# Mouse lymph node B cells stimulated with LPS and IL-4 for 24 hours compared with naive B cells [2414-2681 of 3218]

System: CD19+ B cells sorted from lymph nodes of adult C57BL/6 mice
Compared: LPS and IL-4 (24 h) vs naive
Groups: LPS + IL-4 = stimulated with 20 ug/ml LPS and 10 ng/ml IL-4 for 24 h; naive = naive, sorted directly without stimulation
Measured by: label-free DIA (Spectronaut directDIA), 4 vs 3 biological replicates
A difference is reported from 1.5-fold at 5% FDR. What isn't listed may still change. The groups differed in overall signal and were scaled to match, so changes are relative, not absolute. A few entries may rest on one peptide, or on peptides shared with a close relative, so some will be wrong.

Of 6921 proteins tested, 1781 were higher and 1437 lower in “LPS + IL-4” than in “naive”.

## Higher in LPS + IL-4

| gene | factor | q |
| --- | --- | --- |
| Ciapin1 | 1.9× | 7e-06 |
| Fam118a | 1.9× | 0.009 |
| Nol10 | 1.9× | 1e-05 |
| Traf7 | 1.9× | 0.005 |
| Ssna1 | 1.9× | 0.02 |
| Cyp20a1 | 1.9× | 4e-05 |
| Phip | 1.9× | 6e-06 |
| Bzw1 | 1.9× | 0.0001 |
| Aimp1 | 1.9× | 4e-06 |
| Bet1l | 1.9× | 0.002 |
| Tmed5 | 1.9× | 0.0001 |
| Taf12 | 1.9× | 0.001 |
| Ddx3x | 1.9× | 8e-06 |
| Abce1 | 1.9× | 2e-06 |
| Tm9sf1 | 1.9× | 9e-05 |
| Eef1d | 1.9× | 1e-05 |
| Cct2 | 1.9× | 2e-06 |
| Tmem87a | 1.9× | 7e-05 |
| Urb2 | 1.9× | 0.0002 |
| Mrpl30 | 1.9× | 0.002 |
| Ripk1 | 1.9× | 0.0001 |
| Parp10 | 1.9× | 0.002 |
| Selenoi | 1.9× | 0.0006 |
| Pdf | 1.9× | 0.004 |
| Tmed1 | 1.9× | 0.002 |
| Desi1 | 1.9× | 0.004 |
| Tex30 | 1.9× | 0.0004 |
| Ivns1abp | 1.9× | 6e-05 |
| Tyw1 | 1.9× | 0.0004 |
| Golgb1 | 1.9× | 0.0002 |
| Prr14l | 1.9× | 0.02 |
| Ptcd1 | 1.9× | 0.0003 |
| Mrps18b | 1.9× | 5e-05 |
| Prmt1 | 1.9× | 2e-06 |
| Nsun2 | 1.9× | 5e-06 |
| Tmem167a | 1.9× | 0.02 |
| Psme4 | 1.9× | 7e-05 |
| Il4r | 1.9× | 5e-05 |
| Eif1 | 1.9× | 0.0008 |
| Abl2 | 1.9× | 0.04 |
| Fcrl5 | 1.9× | 0.002 |
| Mettl3 | 1.9× | 0.002 |
| Lrrc41 | 1.9× | 0.02 |
| Rpl35a | 1.9× | 0.0001 |
| Apobec3 | 1.9× | 3e-05 |
| Q8C5K5 | 1.9× | 5e-05 |
| Dnmt1 | 1.9× | 6e-05 |
| Unc45a | 1.9× | 7e-06 |
| Cdk7 | 1.9× | 7e-06 |
| Pum3 | 1.9× | 8e-05 |
| Gpn1 | 1.9× | 0.05 |
| Dph2 | 1.9× | 0.0003 |
| Rexo4 | 1.9× | 1e-05 |
| Mcmbp | 1.9× | 7e-06 |
| Yars2 | 1.9× | 2e-05 |
| Tes | 1.9× | 8e-06 |
| Rcl1 | 1.9× | 9e-06 |
| Rbbp7 | 1.9× | 7e-06 |
| Lipt2 | 1.9× | 0.02 |
| Eif2b3 | 1.9× | 4e-05 |
| Dhx30 | 1.9× | 3e-06 |
| Map2k7 | 1.9× | 0.0002 |
| Wdr46 | 1.9× | 3e-06 |
| Tbrg4 | 1.9× | 0.0001 |
| Hspa2 | 1.9× | 9e-07 |
| Carm1 | 1.9× | 4e-05 |
| Tma16 | 1.8× | 0.0003 |
| Dhodh | 1.8× | 0.0006 |
| Cnot6 | 1.8× | 0.03 |
| Eif2b2 | 1.8× | 8e-05 |
| Nopchap1 | 1.8× | 0.0009 |
| Prrc2c | 1.8× | 0.0004 |
| Dph1 | 1.8× | 8e-05 |
| Lin7c | 1.8× | 0.0004 |
| Cct4 | 1.8× | 6e-06 |
| Tsr1 | 1.8× | 3e-06 |
| Reep3 | 1.8× | 0.003 |
| Ndufs4 | 1.8× | 0.0001 |
| Smcr8 | 1.8× | 0.003 |
| Ube2a | 1.8× | 0.002 |
| Ptges3 | 1.8× | 5e-06 |
| Smn1 | 1.8× | 0.0004 |
| Atad2 | 1.8× | 3e-05 |
| Pias4 | 1.8× | 3e-05 |
| Utp6 | 1.8× | 2e-06 |
| Eif1ad | 1.8× | 0.001 |
| Foxp4 | 1.8× | 0.0005 |
| Colgalt1 | 1.8× | 8e-05 |
| Erap1 | 1.8× | 1e-06 |
| Mrpl11 | 1.8× | 1e-05 |
| Cebpg | 1.8× | 0.006 |
| Alg3 | 1.8× | 0.001 |
| Eif3d | 1.8× | 3e-05 |
| Golga4 | 1.8× | 0.03 |
| Utp11 | 1.8× | 0.0005 |
| Mga | 1.8× | 0.009 |
| Zrsr2 | 1.8× | 0.05 |
| Ascc1 | 1.8× | 0.0002 |
| Abcf1 | 1.8× | 3e-06 |
| Tmprss13 | 1.8× | 0.007 |
| Zpr1 | 1.8× | 2e-05 |
| Mex3c | 1.8× | 0.04 |
| Prmt6 | 1.8× | 0.002 |
| Rbm34 | 1.8× | 5e-05 |
| L3mbtl2 | 1.8× | 0.002 |
| Gnaq | 1.8× | 0.01 |
| St13 | 1.8× | 4e-06 |
| Setd3 | 1.8× | 0.0004 |
| H2-D1 | 1.8× | 4e-05 |
| Hsph1 | 1.8× | 2e-05 |
| Chchd7 | 1.8× | 0.003 |
| Pgam5 | 1.8× | 2e-05 |
| Ahsa1 | 1.8× | 5e-06 |
| Epm2aip1 | 1.8× | 0.02 |
| Eif4e2 | 1.8× | 6e-05 |
| Rpl37a | 1.8× | 0.0003 |
| Dnajb11 | 1.8× | 1e-05 |
| Drg2 | 1.8× | 7e-05 |
| Tango6 | 1.8× | 0.02 |
| Ppfia1 | 1.8× | 0.0002 |
| Hccs | 1.8× | 2e-05 |
| Zcchc9 | 1.8× | 0.0003 |
| Pals2 | 1.8× | 0.004 |
| Stat2 | 1.8× | 0.0003 |
| Cct3 | 1.8× | 5e-06 |
| Dnajb6 | 1.8× | 2e-05 |
| Irgm1 | 1.8× | 4e-05 |
| Snx8 | 1.8× | 4e-05 |
| Auh | 1.8× | 0.0001 |
| Acad11 | 1.8× | 0.002 |
| Rab11fip1 | 1.8× | 0.05 |
| Gid8 | 1.8× | 0.004 |
| Pus10 | 1.8× | 0.0002 |
| Polr1h | 1.8× | 0.002 |

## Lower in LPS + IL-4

| gene | factor | q |
| --- | --- | --- |
| Ptrhd1 | 1.6× | 0.006 |
| Supt4h1a | 1.6× | 4e-05 |
| Cap1 | 1.6× | 0.0001 |
| Sfn | 1.6× | 0.001 |
| Ccar2 | 1.6× | 3e-06 |
| Ncoa2 | 1.6× | 0.009 |
| Tmem222 | 1.6× | 0.04 |
| Ddx55 | 1.6× | 9e-05 |
| Ctc1 | 1.6× | 0.0006 |
| Ankrd13a | 1.6× | 4e-05 |
| Gimap4 | 1.6× | 3e-05 |
| Pgm1 | 1.6× | 0.0002 |
| Ap5m1 | 1.6× | 0.009 |
| Serpinb6 | 1.6× | 0.009 |
| Dpp4 | 1.6× | 0.0007 |
| Gps2 | 1.6× | 0.004 |
| Coro1c | 1.6× | 1e-05 |
| Csrp2 | 1.6× | 0.04 |
| Terf2ip | 1.6× | 7e-05 |
| Ethe1 | 1.6× | 0.0002 |
| Trappc3 | 1.6× | 0.02 |
| Zfyve26 | 1.6× | 0.02 |
| Scnm1 | 1.6× | 0.0007 |
| Psmd5 | 1.6× | 4e-06 |
| Ube2t | 1.6× | 0.009 |
| Mob2 | 1.6× | 0.001 |
| Btk | 1.6× | 0.01 |
| Cetn2 | 1.6× | 0.0003 |
| Sacs | 1.6× | 0.01 |
| Cyrib | 1.6× | 0.0002 |
| Snx20 | 1.6× | 0.003 |
| Pik3cd | 1.6× | 0.004 |
| Usp39 | 1.6× | 7e-06 |
| Acap1 | 1.6× | 2e-05 |
| Gimap9 | 1.6× | 3e-05 |
| Lancl1 | 1.6× | 0.0001 |
| Osbpl5 | 1.6× | 9e-05 |
| Uqcr11 | 1.6× | 0.03 |
| Tbpl1 | 1.6× | 0.0007 |
| Tsnax | 1.6× | 0.0006 |
| Vps26c | 1.6× | 0.0008 |
| Bckdha | 1.6× | 0.001 |
| Rbm48 | 1.6× | 0.02 |
| Dynll2 | 1.6× | 0.02 |
| Mbd2 | 1.6× | 4e-05 |
| Nadk2 | 1.6× | 0.002 |
| Gatad1 | 1.6× | 0.005 |
| Ppa2 | 1.6× | 5e-05 |
| Mtmr6 | 1.6× | 0.001 |
| Eif2ak3 | 1.6× | 0.04 |
| Wdr1 | 1.6× | 2e-05 |
| Zfc3h1 | 1.6× | 0.03 |
| Engase | 1.6× | 0.0003 |
| Tada2b | 1.6× | 0.003 |
| Brd4 | 1.6× | 3e-05 |
| Armc10 | 1.6× | 1e-05 |
| Acot13 | 1.6× | 8e-05 |
| Pan3 | 1.6× | 0.0008 |
| Limk2 | 1.6× | 0.01 |
| Ncf2 | 1.6× | 1e-05 |
| Acat1 | 1.6× | 5e-05 |
| Rai1 | 1.6× | 0.01 |
| Arrb2 | 1.6× | 0.004 |
| Tpi1 | 1.6× | 7e-06 |
| Prcc | 1.6× | 0.0002 |
| Mtarc2 | 1.6× | 5e-05 |
| Washc3 | 1.6× | 0.003 |
| Smarcc2 | 1.6× | 0.0003 |
| Syne3 | 1.6× | 2e-05 |
| Actb | 1.6× | 0.0003 |
| Fam104a | 1.6× | 0.005 |
| Stag2 | 1.6× | 0.0004 |
| Polb | 1.6× | 0.0002 |
| Lrrc8a | 1.6× | 0.005 |
| Pck2 | 1.6× | 0.0001 |
| Jarid2 | 1.6× | 0.01 |
| Hdhd2 | 1.6× | 0.0004 |
| Fdxr | 1.6× | 1e-05 |
| Cggbp1 | 1.6× | 0.0001 |
| Glyr1 | 1.6× | 0.0001 |
| Arhgap17 | 1.6× | 2e-05 |
| Taf1 | 1.6× | 0.0002 |
| Cbfb | 1.6× | 6e-05 |
| Plec | 1.6× | 1e-05 |
| Tagln2 | 1.6× | 4e-05 |
| Hsdl1 | 1.6× | 0.0003 |
| Pgm2l1 | 1.6× | 0.0004 |
| Dhdh | 1.6× | 0.007 |
| Mpst | 1.6× | 6e-05 |
| Hsd17b8 | 1.6× | 5e-05 |
| Tfeb | 1.6× | 0.002 |
| Pdlim7 | 1.6× | 0.002 |
| Tnfrsf13c | 1.6× | 0.009 |
| Lsm2 | 1.6× | 0.0002 |
| Cblb | 1.6× | 9e-05 |
| Wdr5 | 1.6× | 2e-05 |
| Taf5 | 1.6× | 9e-05 |
| Echs1 | 1.6× | 0.0002 |
| Brd3 | 1.6× | 0.0003 |
| Chmp1a | 1.6× | 5e-05 |
| Sap130 | 1.6× | 0.0004 |
| Pea15 | 1.6× | 0.01 |
| Ptk2 | 1.6× | 0.001 |
| Cat | 1.6× | 9e-06 |
| Capza1 | 1.6× | 7e-05 |
| Arih2 | 1.6× | 0.007 |
| Nsf | 1.6× | 8e-06 |
| Esrra | 1.6× | 0.03 |
| Msn | 1.6× | 6e-06 |
| Dnm2 | 1.6× | 2e-05 |
| Mboat7 | 1.6× | 0.0004 |
| Hnrnpul2 | 1.6× | 9e-05 |
| Pkn1 | 1.6× | 0.0001 |
| Slc25a12 | 1.6× | 3e-05 |
| Ptprc | 1.6× | 0.0002 |
| Abracl | 1.6× | 0.005 |
| Nr1h2 | 1.6× | 0.04 |
| Arpc4 | 1.6× | 0.0001 |
| Gemin5 | 1.6× | 0.008 |
| Dglucy | 1.6× | 0.04 |
| Lgals8 | 1.6× | 0.007 |
| Ikbkb | 1.6× | 8e-05 |
| Vps11 | 1.6× | 9e-05 |
| Bicra | 1.6× | 0.004 |
| Capn1 | 1.6× | 0.0002 |
| Tank | 1.6× | 0.004 |
| Rab30 | 1.6× | 0.0007 |
| Zfp809 | 1.6× | 0.02 |
| Paxip1 | 1.6× | 0.008 |
| Parp2 | 1.6× | 0.002 |
| Amdhd2 | 1.6× | 0.0006 |
| Mta3 | 1.6× | 7e-05 |
| Rab32 | 1.6× | 0.03 |
| Pygb | 1.6× | 4e-05 |